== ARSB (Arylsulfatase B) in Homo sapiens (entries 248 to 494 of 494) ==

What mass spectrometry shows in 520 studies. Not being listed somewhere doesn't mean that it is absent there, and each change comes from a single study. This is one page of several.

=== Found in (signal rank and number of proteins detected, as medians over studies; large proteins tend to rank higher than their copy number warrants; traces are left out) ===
- exocrine pancreas parenchyma — no. 3300 of 5900 (1 study)
- skeletal muscle — no. 3000 of 4600 (2 studies, 2900 to 3100)
- ARPE-19 cells — no. 3600 of 6600 (2 studies, 2800 to 4300)
- dermal microvascular endothelial cells — no. 3500 of 6500 (1 study)
- head and neck squamous cell carcinoma tumor — no. 4200 of 9200 (1 study)
- BJ-5ta cells — no. 3500 of 6400 (1 study)
- MM.1S cells — no. 3700 of 6800 (5 studies, 1700 to 5200)
- embryonic stem cells — no. 4000 of 8000 (4 studies, 3100 to 4800)
- cholangiocytes — no. 3900 of 7500 (1 study)
- SNU-423 cells — no. 3600 of 6600 (1 study)
- Hep3B2.1-7 cells — no. 3600 of 6600 (1 study)
- left atrium — no. 3300 of 5300 (1 study)
- white matter — no. 3800 of 6900 (1 study)
- SK-N-SH cells (Homo sapiens with Severe acute respiratory syndrome coronavirus 2) — no. 3100 of 4600 (1 study)
- PC-3 cells — no. 4000 of 7700 (2 studies, 2700 to 5300)
- MEG-01 cells — no. 3900 of 7300 (2 studies, 3600 to 4200)
- 1BR3-hTERT cells — no. 3900 of 7400 (1 study)
- KG-1 cells — no. 3600 of 6000 (1 study)
- IMR-90 cells — no. 4000 of 7500 (1 study)
- SH-SY5Y cells — no. 4000 of 7500 (10 studies, middle half 3500 to 4100)
- umbilical vein endothelial cells — no. 3500 of 5900 (3 studies, 3500 to 4200)
- PANC-1 cells — no. 4200 of 8200 (2 studies, 4000 to 4400)
- hippocampus — no. 3200 of 4700 (2 studies, 2700 to 3600)
- Ishikawa cells — no. 3800 of 6800 (1 study)
- cerebral cortex — no. 3500 of 5600 (3 studies, 3400 to 3600)
- proximal tubular epithelial cells — no. 3700 of 6400 (1 study)
- LPS141 cells — no. 3800 of 6600 (1 study)
- OCI-AML3 cells — no. 3700 of 6000 (1 study)
- telencephalic organoids — no. 3700 of 5900 (1 study)
- Calu-3 cells — no. 4200 of 7400 (2 studies, 3900 to 4400)
- prefrontal cortex — no. 4500 of 8500 (1 study)
- N/TERT-1 keratinocytes — no. 4000 of 6900 (1 study)
- SK-N-BE(2) cells — no. 4200 of 7600 (1 study)
- MDA-MB-231 cells — no. 4700 of 9300 (3 studies, 3300 to 5700)
- embryoid bodies — no. 4200 of 7200 (1 study)
- Calu-3 cells (Homo sapiens with Severe acute respiratory syndrome coronavirus 2) — no. 4200 of 7400 (3 studies, 3800 to 4500)
- skin — no. 3600 of 5400 (1 study)
- T cells — no. 3500 of 5100 (1 study)
- lung adenocarcinoma cells — no. 4200 of 7100 (2 studies, 3900 to 4400)
- HFFF2 cells (Homo sapiens with Human betaherpesvirus 5) — no. 4100 of 6800 (1 study)
- brain microvascular endothelial cells — no. 3600 of 5300 (3 studies, 2600 to 5200)
- exocrine pancreas — no. 4100 of 6700 (1 study)
- LNCaP cells — no. 4000 of 6600 (3 studies, 3800 to 4400)
- CD8+ CAR-T cells — no. 4000 of 6400 (1 study)
- KG-1a cells — no. 3900 of 6000 (1 study)
- Ewing sarcoma cells — no. 4300 of 7300 (1 study)
- induced pluripotent stem cells — no. 4500 of 7700 (8 studies, middle half 4000 to 5200)
- H441 cells — no. 4500 of 7600 (1 study)
- ovarian clear cell carcinoma cells — no. 4000 of 6100 (1 study)
- KBM-7 cells — no. 4500 of 7500 (1 study)
- CD34+ hematopoietic stem/progenitor cells — no. 4300 of 7000 (1 study)
- ME-1 cells — no. 4000 of 5800 (1 study)
- Caco-2 cells (Homo sapiens with Severe acute respiratory syndrome coronavirus 2) — no. 4500 of 7400 (1 study)
- pancreatic neuroendocrine neoplasm — no. 4400 of 7000 (1 study)
- Caco-2 cells — no. 4500 of 7400 (1 study)
- osteosarcoma cells — no. 4400 of 7100 (1 study)
- A549 cells — no. 4500 of 7100 (10 studies, middle half 4300 to 5200)
- liver sinusoidal endothelial cells — no. 4400 of 6800 (1 study)
- breast — no. 4600 of 7300 (1 study)
- EBC-1 cells — no. 4600 of 7100 (1 study)
- peripheral blood mononuclear cells — no. 4500 of 6600 (1 study)
- A549 cells (Homo sapiens with Simian adenovirus Y25 with Severe acute respiratory syndrome coronavirus 2) — no. 4400 of 6400 (1 study)
- thoracic aorta — no. 4500 of 6800 (1 study)
- SUM159PT cells — no. 4500 of 6800 (2 studies, 4400 to 4700)
- breast tumor — no. 4500 of 6700 (1 study)
- bone marrow mesenchymal stem cells — no. 4700 of 7100 (1 study)
- A549 cells (Homo sapiens with Influenza A virus) — no. 5400 of 8800 (2 studies, 4700 to 6000)
- glioma stem cells — no. 5300 of 8500 (2 studies, 3800 to 6800)
- HEK293 cells — no. 5200 of 8200 (6 studies, 3500 to 6400)
- HEK293T cells — no. 5000 of 7500 (6 studies, 2900 to 6200)
- LM2 cells — no. 5000 of 7400 (1 study)
- RKO cells — no. 5000 of 7300 (1 study)
- MEL202 R625G-DEG cells — no. 5200 of 7900 (1 study)
- HT-1080 cells — no. 5300 of 8200 (1 study)
- OPM-2 cells — no. 5300 of 8100 (1 study)
- MCF7 cells — no. 5600 of 8900 (1 study)
- 1321N1 cells — no. 6200 of 11000 (1 study)
- T-REx-293 cells — no. 5700 of 8900 (1 study)
- U2OS cells — no. 5500 of 8000 (1 study)
- HAP1 cells — no. 5800 of 8900 (2 studies)
- COR-L24 cells — no. 5700 of 8500 (1 study)
- D283 Med cells — no. 6400 of 9600 (1 study)
- NCI-H660 cells — no. 6400 of 9500 (1 study)
- HCT116 cells — no. 7500 of 11000 (1 study)

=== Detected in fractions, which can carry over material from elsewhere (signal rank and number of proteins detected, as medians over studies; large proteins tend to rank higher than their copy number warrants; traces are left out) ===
- A549 cells, late endosomes (Homo sapiens with Influenza A virus) — no. 400 of 7200 (1 study)
- engineered vascular tissue, soluble extract — no. 520 of 8100 (1 study)
- IMR-90 cells, lysosomes — no. 260 of 1300 (1 study)
- PANC-1 cells, culture medium — no. 270 of 1200 (1 study)
- HEK293T cells, lysosomes — no. 420 of 2700 (1 study)
- urine, extracellular vesicles — no. 460 of 2700 (3 studies, 360 to 540)
- K562 cells, lysosomes — no. 710 of 3700 (1 study)
- bone marrow mesenchymal stromal cells, culture medium — no. 570 of 1900 (1 study)
- stem cells from human exfoliated deciduous teeth, culture medium — no. 630 of 2100 (1 study)
- fibroblasts, organelles — no. 1300 of 6700 (1 study)
- fibroblasts, organelles (Homo sapiens with Murine respirovirus) — no. 1400 of 6700 (1 study)
- A549 cells, early endosomes (Homo sapiens with Influenza A virus) — no. 1600 of 7400 (1 study)
- IMR-90 cells, soluble fraction — no. 1900 of 7100 (1 study)

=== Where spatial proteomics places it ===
- lysosome — U2OS cells, Flp-In 293 cells, MRC-5 cells, fibroblasts, liver, SGBS adipocytes, SGBS preadipocytes, iNeurons

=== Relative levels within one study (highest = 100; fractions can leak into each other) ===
- autonomic ganglia cancer cell lines 100, liver cancer cell lines 88, skin cancer cell lines 83, biliary tract cancer cell lines 80, down to stomach cancer cell lines 36
- HCC1569 cells 100, HCC1187 cells 81, HCC1954 cells 71, BT-549 cells 69, down to SK-BR-3 cells 50
- SUM185PE cells 100, MDA-MB-231 cells 42, BT-549 cells 41, MDA-MB-453 cells 40, down to HCC1937 cells 33
- foreskin fibroblasts 100, embryoid bodies 65, induced pluripotent stem cells 35
- ML-2 cells 100, EOL-1 cells 87, PL-21 cells 73, MOLM-13 cells 71, down to SD-1 cells 3
- SK-MEL-1 cells 100, RPMI-7951 cells 41, SH-4 cells 38, SK-MEL-3 cells 32, down to G-361 cells 12
- Kasumi-10 cells 100, TALL-104 cells 88, COG-LL-355h cells 78, COG-LL-332h cells 67, down to ALL-PO cells 29
- TT cells 100, COR-L24 cells 30, SU.86.86 cells 22, KYSE-270 cells 13
- HepG2 cells 100, SNU-182 cells 43, Huh7 cells 34, PLC/PRF/5 cells 29, down to HuH-1 cells 6
- HepG2 cells 100, LNCaP cells 6, A549 cells 2, GAMG cells 2, down to Jurkat cells 1
- HepG2 cells 100, SNU-182 cells 43, Huh7 cells 34, PLC/PRF/5 cells 29, down to PH5CM-LTb1 cells 3
- pancreatic stellate cells 100, PANC-1 and stellate cell co-culture 24
- pancreatic stellate cells 100
- fractions of neural stem cells: cytosol 100, whole 93, nucleus 49
- NOMO-1 cells 100, MOLM-16 cells 24, K562 cells 16

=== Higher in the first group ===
- human 1BR3-hTERT immortalized fibroblasts | 6 Gy irradiation (48 h) vs untreated, in PBRM1 knockout cells | 1.5× (n=2)
- amniotic fluid supernatant from human fetal pregnancies | myelomeningocele vs healthy fetuses | 2.4× (n=18)
- human ASC/TERT1 adipose-derived mesenchymal stem cells carrying an empty vector | osteogenic induction for 14 days vs growth medium (day 0), mock control cells | 2.4× (n=3)
- human ASC/TERT1 adipose-derived mesenchymal stem cells carrying a control shRNA vector | osteogenic induction for 14 days vs growth medium (day 0), control shRNA cells | 2.2× (n=3)
- primary B cells isolated from human peripheral blood and cultured | EBV infection (2 days) vs uninfected | 1.6× (n=3)
- primary B cells isolated from human peripheral blood and cultured | EBV infection (4 days) vs uninfected | 1.7× (n=3)
- primary B cells isolated from human peripheral blood and cultured | EBV infection (14 days) vs uninfected | 1.6× (n=3)
- primary B cells isolated from human peripheral blood and cultured | EBV infection (28 days) vs uninfected | 1.9× (n=3)
- sorted CD14++CD16- classical blood monocytes of adults | ARDS vs healthy control | 2× (n=4)
- primary human brain microvascular endothelial cells expanded in culture | 100 µM paraquat (24 h) vs untreated | 1.8× (n=3)
- surgically resected breast tissue from patients with triple-negative breast cancer | triple-negative breast tumor vs matched adjacent non-tumor tissue | 1.6× (n=9)
- engineered cardiac microtissues from human embryonic stem cell-derived cardiomyocytes and fibroblasts | hESC-macrophage engraftment vs no macrophages, day 3 | 1.6× (n=7)
- engineered cardiac microtissues from human embryonic stem cell-derived cardiomyocytes and fibroblasts | hESC-macrophage engraftment vs no macrophages, day 14 | 1.6× (n=9)
- human cerebral organoids derived from stem cells | day 120 vs day 0 of differentiation | 1.5× (n=4)
- 10-week cortical organoids differentiated from human induced pluripotent stem cells vs human induced pluripotent stem cells (UCLiOO017-A-1 line) | cortical organoids (IDMA medium) vs undifferentiated iPSCs | 7.6× (n=3)
- 10-week cortical organoids differentiated from human induced pluripotent stem cells vs human induced pluripotent stem cells (UCLiOO017-A-1 line) | cortical organoids (BrainPhys medium) vs undifferentiated iPSCs | 8.8× (n=3)
- cultured human cells | STM METTL3 inhibitor vs DMSO | 1.4× (n=4)
- embryoid bodies differentiated from human hi12 iPSCs vs human hi12 induced pluripotent stem cells | embryoid bodies vs iPSCs | 1.9× (n=3)
- embryoid bodies differentiated from human H9 embryonic stem cells vs human H9 embryonic stem cells | embryoid body differentiation vs undifferentiated stem cells | 1.4× (n=3)
- human EW-22 Ewing sarcoma cells with doxycycline-inducible EWSR1-FLI1 shRNA | doxycycline-induced EWSR1-FLI1 knockdown vs untreated | 2.1× (n=3)
- human EW-7 Ewing sarcoma cells with doxycycline-inducible EWSR1-FLI1 shRNA | doxycycline-induced EWSR1-FLI1 knockdown vs untreated | 2.1× (n=3)
- human GSC456 glioblastoma stem cells | YRDC knockdown vs control knockdown, both in high threonine medium | 1.4× (n=4)
- human HEK293T cells | chronic heat stress 39 °C for 4 days vs 37 °C, wild type | 2.2× (n=3)
- human HEK293T cells | chronic heat stress 39 °C for 4 days vs 37 °C, Hsp90α knockout | 2.5× (n=3)
- human HEK293T cells | chronic heat stress 39 °C for 4 days vs 37 °C, Hsp90β knockout | 1.7× (n=3)
- CD34-positive hematopoietic stem cells from mobilized peripheral blood of healthy donors, expanded in vitro | 14 days on 2D polystyrene vs day 0 | 1.9× (n=4)
- human HL-60 acute myeloid leukemia cells | venetoclax-azacitidine resistant subline vs parental | 3.1× (n=4)
- human hTERT RPE-1 retinal pigment epithelial cells | ionizing radiation-induced senescence vs proliferating cells | 3.1× (n=4)
- proliferative early-passage human IMR90 lung fibroblasts | Inflachromene (5 days) vs untreated | 1.5× (n=3)
- induced hepatocytes differentiated from human iPSCs in culture vs human induced pluripotent stem cells | induced hepatocytes vs iPSCs, both control | 4.5× (n=5)
- human hiPSC-derived Ngn2-induced neurons vs human hiPSCs | Ngn2-induced neurons (18 days) vs hiPSCs | quantified only in iN neurons (n=2)
- human iPSC-derived NGN2-induced glutamatergic neurons | differentiation time point 10 vs time point 1 | 4.4× (n=2)
- H9 human embryonic stem cells differentiating into induced neurons by NGN2 induction | day 1 vs day 0 of neuronal differentiation | 1.8× (n=2)
- H9 human embryonic stem cells differentiating into induced neurons by NGN2 induction | day 2 vs day 0 of neuronal differentiation | 2.7× (n=2)
- H9 human embryonic stem cells differentiating into induced neurons by NGN2 induction | day 4 vs day 0 of neuronal differentiation | 4.5× (n=2)
- H9 human embryonic stem cells differentiating into induced neurons by NGN2 induction | day 6 vs day 0 of neuronal differentiation | 5.9× (n=2); this study has 3 more such comparisons
- human iPSC-derived NGN2-induced glial-free excitatory neurons (igNeurons) differentiated from iPSCs | 9 days of differentiation vs undifferentiated iPSCs | 3.2× (n=3)
- human iPSC-derived NGN2-induced glial-free excitatory neurons (igNeurons) differentiated from iPSCs | day 40 neurons vs undifferentiated iPSCs | 4.7× (n=3)
- human iPSC-derived cells carrying doxycycline-inducible NGN2, cultured feeder-free | day 7 of neuronal induction vs undifferentiated iPSCs | 4.5× (n=3)
- human iPSC-derived cells carrying doxycycline-inducible NGN2, cultured feeder-free | day 14 of neuronal induction vs undifferentiated iPSCs | 4.5× (n=3)
- human iPSC-derived cardiomyocytes | day 60 vs day 5 of maturation, wild type | 6.6× (n=3)
- human iPSC-derived cardiomyocytes | day 60 vs day 5 of maturation, cTnC D65A mutant | 2.8× (n=3)
- human iPSC-derived endothelial cells vs human induced pluripotent stem cells | iPSC-derived endothelial cells (day 21) vs undifferentiated iPSCs | 2.2× (n=3)
- human induced pluripotent stem cells differentiated into keratinocytes in culture | day 17 of differentiation vs day 0 | 1.8× (n=5)
- human NGN3-inducible iPSC-derived neurons (NGN3m line) differentiated in culture | day 3 vs day 0 of doxycycline-induced NGN3 differentiation | 2.3× (n=3)
- human NGN3-inducible iPSC-derived neurons (NGN3m line) differentiated in culture | day 5 vs day 0 of doxycycline-induced NGN3 differentiation | 2.9× (n=3)
- human Ff-I01 iPSCs differentiated into hepatocyte-like cells in 2D culture | day 7 of differentiation vs day 0 iPSCs | 2× (n=3)
- human Ff-I01 iPSCs differentiated into hepatocyte-like cells in 2D culture | day 9 of differentiation vs day 0 iPSCs | 2.7× (n=3)
- human Ff-I01 iPSCs differentiated into hepatocyte-like cells in 2D culture | day 11 of differentiation vs day 0 iPSCs | 3.5× (n=3)
- human Ff-I01 iPSCs differentiated into hepatocyte-like cells in 2D culture | day 13 of differentiation vs day 0 iPSCs | 3.8× (n=3); this study has 2 more such comparisons
- lysosomes isolated by Lyso-IP from human K562 CRISPRi cells (total lysosomal extract) | MYLIP knockdown vs non-targeting control | 1.5× (n=3)
- immortalized human KM155C25 skeletal muscle satellite cells | differentiation day 4 (96 h) vs proliferating myoblasts (day -1) | 1.3× (n=3)
- human LNCaP prostate cancer cells vs human RWPE-1 benign prostate epithelial cells | LNCaP prostate cancer cells vs benign RWPE-1 cells, both in MEM | 3.8× (n=3)
- human MDA-MB-231 breast cancer cells | palbociclib (7 days) vs DMSO, in serum-containing medium | 1.6× (n=2)
- human MDA-MB-231 breast cancer cells | palbociclib (7 days) vs DMSO, serum-free medium for the last 24 h | 1.5× (n=3)
- human MHH-ES-1 Ewing sarcoma cells with doxycycline-inducible EWSR1-FLI1 shRNA | doxycycline-induced EWSR1-FLI1 knockdown vs untreated | 3.3× (n=3)
- human MM.1S multiple myeloma cells | E14 (1 µM, 18 h) vs DMSO | 1.6× (n=4)
- primary human monocyte-derived macrophages differentiated in vitro from blood CD14+ monocytes | M2a (M-CSF, then IL-4 and IL-13) vs M1 (GM-CSF, then LPS and IFN-γ) | 20× (n=4)
- primary human monocyte-derived macrophages differentiated in vitro from blood CD14+ monocytes | M2c (M-CSF, then IL-10) vs M1 (GM-CSF, then LPS and IFN-γ) | 20× (n=4)
- human pancreatic ductal adenocarcinoma cells | sotorasib (5 days) vs DMSO | 1.6× (n=3)
- human PC3 prostate cancer cells vs human RWPE-1 benign prostate epithelial cells | PC3 prostate cancer cells vs benign RWPE-1 cells, both in MEM | 2× (n=3)
- human ReNcell neural stem cells differentiated into neurons | day 8 vs day 0 of neuronal induction, 2D culture | 2× (n=2)
- human ReNcell neural stem cells differentiated into neurons | day 18 vs day 0 of neuronal induction, 2D culture | 2.4× (n=2)
- human ReNcell neural stem cells differentiated into neurons | day 3 vs day 0 of neuronal induction, 3D culture | 1.6× (n=2)
- human ReNcell neural stem cells differentiated into neurons | day 8 vs day 0 of neuronal induction, 3D culture | 1.6× (n=2)
- human ReNcell neural stem cells differentiated into neurons | day 18 vs day 0 of neuronal induction, 3D culture | 1.6× (n=2)
- human RPE1 cells arrested in G1 with palbociclib | palbociclib 6 days vs 2 days | 1.6× (n=3)
- human SH-SY5Y neuroblastoma cells | retinoic acid (7 days) vs vehicle | quantified only in RA 7 d (n=3)
- human SH-SY5Y neuroblastoma cells | differentiated vs undifferentiated, wild type | 2.1× (n=3)
- human SH-SY5Y neuroblastoma cells | FT671 vs DMSO, undifferentiated | 2× (n=3)
- human SH-SY5Y neuroblastoma cells | retinoic acid in 10% FBS for 6 days vs undifferentiated | 2.4× (n=3)
- human SH-SY5Y neuroblastoma cells | retinoic acid then retinoic acid plus TPA in 10% FBS for 6 days vs undifferentiated | 1.5× (n=3)
- human SH-SY5Y neuroblastoma cells | retinoic acid in 3% FBS for 6 days vs undifferentiated | 1.9× (n=3)
- human SH-SY5Y neuroblastoma cells | differentiation for 10 days vs undifferentiated, wild type | 1.9× (n=3)
- vastus lateralis skeletal muscle of adult men | long-term endurance training vs untrained, in men | 1.8× (n=9)
- human SK-N-BE2 neuroblastoma cells | VZV infection (30 h) vs uninfected | 1.5× (n=4)
- human SK-N-SH neuroblastoma cells | Japanese encephalitis virus infection vs mock | 8.9× (n=3)
- human SK-N-SH neuroblastoma cells | West Nile virus infection vs mock | 12× (n=3)
- human pluripotent stem cells differentiating into cerebral organoids | 4 days vs 0 min of differentiation | 1.5× (n=4)
- human pluripotent stem cells differentiating into cerebral organoids | 8 days vs 0 min of differentiation | 2.1× (n=4)
- human naive pluripotent stem cells differentiated in 2D culture toward trophectoderm | 2% DMSO vs N2B27 medium without DMSO | 1.6×
- human UM-Chor1 chordoma cells expressing Cas9 | TBXT-inhibiting DARPin D4 vs control DARPin E3_5, both with non-targeting sgRNA | 1.5× (n=3)
- human WaGa Merkel cell carcinoma cells | TA shRNA knockdown vs wild type (10 days) | 1.6× (n=3)
- human WI-38 fibroblast cells | aging vs control | 2.5×

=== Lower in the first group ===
- human A375 melanoma cells | riboflavin-deficient vs 1 µM riboflavin medium, 144 h | 1.5× (n=5)
- primary human brain astrocytes cultured from healthy cortical tissue | HIV-1 and SARS-CoV-2 co-infection vs mock | 1.4× (n=3)
- human bone marrow-derived mesenchymal stromal cells expanded in culture | adipogenic differentiation (14 days) vs undifferentiated | 2× (n=5)
- human C3A hepatocellular carcinoma cells | 3D culture vs 2D culture | 1.7× (n=3)
- human pluripotent stem cell-derived cardiac organoids (DM-matured) with corrected DSP gene | INCB054329 vs vehicle in DSP-corrected organoids | 1.6× (n=4)
- cultured human cells | FBL knockdown vs scrambled control, 96 h | 1.6× (n=3)
- laser-capture microdissected dentate gyrus of human hippocampus | semantic dementia vs non-demented controls | 1.7× (n=15)
- normal human dermal fibroblasts cultured in vitro | conversion into adipocyte-like cells vs non-converted fibroblasts | 1.7× (n=6)
- adipocytes differentiated in culture from stromal vascular fraction cells of human subcutaneous adipose tissue | rosiglitazone vs solvent control | 1.5× (n=7)
- lysosomes purified from human HEK293T cells | LYSET knockout vs wild type | 2.5× (n=3)
- human HMC3 microglial cells | Torin2 (24 h) vs DMSO | 1.6× (n=3)
- human Huh7 hepatoma cells | SARS-CoV infection (24 h) vs mock | 1.4× (n=3)
- day-12 induced neurons derived from human H9 embryonic stem cells | ATG12 knockout vs wild type | 1.3× (n=3)
- human induced pluripotent stem cells 201B7 vs human dermal fibroblasts HDF1388 in culture | iPSC 201B7 vs parental dermal fibroblasts | 7.2× (n=3)
- human induced pluripotent stem cells differentiated into keratinocytes in culture | passage 0 vs day 17 of differentiation | 2.3× (n=5)
- human K029A melanoma cells | chronic BRAF-inhibitor resistant vs parental, both DMSO-treated | 1.7× (n=3)
- lysosomes isolated by Lyso-IP from human K562 CRISPRi cells (total lysosomal extract) | ATP6V1E1 knockdown vs non-targeting control | 3.7× (n=3)
- formalin-fixed paraffin-embedded liver tissue from patients with hepatocellular carcinoma | lymphocyte-rich hepatocellular carcinoma vs adjacent normal tissue | 1.5× (n=13)
- human MCF7 breast cancer cells | long-term estrogen-deprived (LTED) vs parental, both serum-starved and unstimulated | 4.5× (n=3)
- human MCF7 breast cancer cells | long-term estrogen-deprived (LTED) cells in their own estrogen-free medium vs parental cells in normal medium | 3.4× (n=3)
- human MCF7 breast cancer cells | tamoxifen-resistant (TAMR) cells with 4-hydroxytamoxifen vs parental cells in normal medium | 1.5× (n=3)
- human MCF7 breast cancer cells | long-term estrogen deprivation vs parental regular medium | 2.4× (n=3)
- pancreatic cells differentiated in vitro from human embryonic stem cell line HUES8 | day 59 duct-like organoids vs day 13 pancreatic progenitors | 1.6× (n=3)
- human RPE1 cells arrested in G1 with palbociclib | enlarged cells vs contact-inhibited cells, both in palbociclib for 6 days | 1.5× (n=3)
- human U251 glioblastoma cells under continuous temozolomide treatment | temozolomide for 10 days vs untreated | 1.6× (n=5)
- urine of adult people | CKD stage 5 vs healthy controls | 5.8× (n=6)
- urine of adult people | CKD stage 5 vs CKD stage 1 | 2.8× (n=9)

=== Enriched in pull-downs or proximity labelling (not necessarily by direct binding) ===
- anti-HA pull-downs from human A549 cells constitutively expressing HA-tagged proteins | HA-calnexin pull-down vs HA tag alone, mock-infected | quantified only in CNX mock (n=4)
- lysosome immunoprecipitations from human 293T cells expressing tagged TMEM192 | TMEM192-3xHA vs TMEM192-2xFLAG IP, in parental cells | quantified only in PAR HA LysoIP (n=4)
- lysosome immunoprecipitations from human 293T cells expressing tagged TMEM192 | TMEM192-3xHA vs TMEM192-2xFLAG IP, in TECPR2 mutant cells | quantified only in MUT HA LysoIP (n=4)
- probe-labelled protein enrichments from human HEK293T cells | proN6pA probe (100 µM) vs DMSO | 7.4× (n=4)
- primary high-grade serous ovarian cancer cells derived from patient ascites and cultured ex vivo | 3D spheres enriched for cancer stem cells vs adherent 2D culture | 3.6× (n=10)

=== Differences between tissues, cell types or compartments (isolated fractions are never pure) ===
- Homo sapiens A549 cells | late vs early endosomes, infected without amphotericin B | 6.1× higher (n=3)
- Homo sapiens | cancer-associated fibroblasts vs cancer cell lines | 11× higher (n=3)
- Homo sapiens CD4+ T cells | nucleus vs cytosol, resting cells | 1.8× lower (n=3)
- Homo sapiens CD4+ T cells | membrane/organelle fraction vs cytosol, resting cells | 1.6× lower (n=3)
- Homo sapiens | fibroblasts vs iPSCs | 2.9× higher (n=3)
- Homo sapiens | foreskin fibroblasts vs H9 embryonic stem cells | 1.4× higher (n=3)
- Homo sapiens | HepG2 cells vs PH5CH hepatocytes | 16× higher (n=3)
- Homo sapiens iPSC-derived cortical neurons | neurites vs somata, wild-type ZNF804A | 2.4× lower (n=5)
- human heart tissue biopsies from patients undergoing mitral valve surgery | left atrium vs left ventricle | 2.8× lower (n=3)
- Homo sapiens | low-density vs normal-density neutrophils, both from G-CSF-treated donors | 2.2× lower (n=6)
- human neural stem cells | nucleus vs whole cell input | 1.9× lower (n=4)
- human neural stem cells | nucleus vs cytosol | 2.1× lower (n=4)
- Homo sapiens | PC3 vs 22RV1 cells, both vehicle controls in full medium | 2.1× higher (n=2)
- Homo sapiens skeletal muscle | type II vs type I fibers, before training | quantified only in Men type I pre (n=12)
- Homo sapiens skeletal muscle | type II vs type I fibers, before training | quantified only in Women type I pre (n=12)
- Homo sapiens | skull vs vertebra | 1.6× lower (n=15)
- Homo sapiens | subacromial bursa vs supraspinatus tendon | 1.5× lower (n=7)
- Homo sapiens | fibroblast-like synoviocytes vs mesenchymal stromal cells | 2.1× higher (n=5)